COL28A1, Collagen alpha-1(XXVIII) chain in Homo sapiens [Q2UY09]

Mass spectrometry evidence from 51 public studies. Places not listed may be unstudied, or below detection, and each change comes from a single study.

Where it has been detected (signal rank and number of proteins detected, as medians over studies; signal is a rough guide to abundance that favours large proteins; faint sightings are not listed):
vestibular schwannoma | #12 of 530 (1 study)
trigeminal ganglion | #140 of 2300 (1 study)
temporal artery | #230 of 4200 (1 study)
peripheral nerve | #75 of 450 (1 study)
lymph | #100 of 250 (1 study)
sural nerve | #200 of 920 (1 study)
occipital artery | #460 of 4200 (1 study)
midbrain organoids | #1200 of 6300 (1 study)
olfactory mucosa | #900 of 3300 (1 study)
thoracic aorta | #1300 of 6800 (1 study)
nasal mucosa | #1100 of 4000 (1 study)
urine | #630 of 1300 (6 studies, 360 to 1300)
paraganglioma | #1200 of 3500 (1 study)
adrenal medulla | #1000 of 2400 (1 study)
skeletal muscle | #1600 of 5100 (1 study)
right atrial appendage | #1400 of 3900 (1 study)
pheochromocytoma cells | #1400 of 3600 (1 study)
right atrium | #1700 of 5200 (2 studies)
heart left ventricle | #2000 of 6800 (2 studies, 1800 to 2200)
left atrial appendage | #1200 of 2200 (1 study)
left atrium | #2000 of 5300 (1 study)
urinary bladder | #1900 of 4600 (1 study)
myocardium | #1600 of 2800 (1 study)
right ventricle myocardium | #1500 of 2600 (1 study)
skin | #2000 of 4500 (4 studies, 1300 to 2500)
heart | #2000 of 4200 (1 study)
colon mucosa | #2100 of 4600 (2 studies, 1400 to 2900)
PANC-1 cells | #3400 of 8600 (1 study)
left ventricle | #2600 of 5000 (3 studies, 1900 to 3200)
synovial membrane | #3300 of 7000 (1 study)
colon | #2600 of 4400 (3 studies, 1700 to 2700)
pancreatic tumor | #4200 of 8200 (2 studies, 4100 to 4400)
colorectal tumor | #4700 of 10000 (1 study)
interventricular septum | #3700 of 5400 (1 study)
SUM159PT cells | #4400 of 7200 (1 study)

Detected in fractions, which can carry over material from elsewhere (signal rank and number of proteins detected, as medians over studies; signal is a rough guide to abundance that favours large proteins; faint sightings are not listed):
cerebrospinal fluid, bead-enriched fraction | #280 of 1500 (1 study)

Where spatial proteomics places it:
ribosome (UniProt gives secreted and extracellular space) | SGBS adipocytes

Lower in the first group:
adrenocortical tumour vs normal adrenal tissue [adrenal gland tissue from children]: 4.2x (n=32)
colorectal cancer tumor vs adjacent normal tissue [colon tissue from colorectal cancer patients]: 1.8x (n=45)
aortic valve stenosis vs mitral valve regurgitation [left ventricular myocardial tissue of human adults]: 7.2x (n=17)
HFrEF without right ventricular dysfunction vs non-failing donor hearts [right ventricular myocardium of human hearts]: 2x (n=10)

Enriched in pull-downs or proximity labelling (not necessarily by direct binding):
nanoparticle set A enrichment vs no nanoparticles [human cerebrospinal fluid peptides in the flow-through of mixed-mode anion exchange glycopeptide enrichment]: quantified only in Nanoparticle A (n=2)

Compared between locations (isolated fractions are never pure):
yellow vs red HAVOC partition [FFPE IDH-wild-type glioblastoma tissue sections]: 1.6x lower (n=3)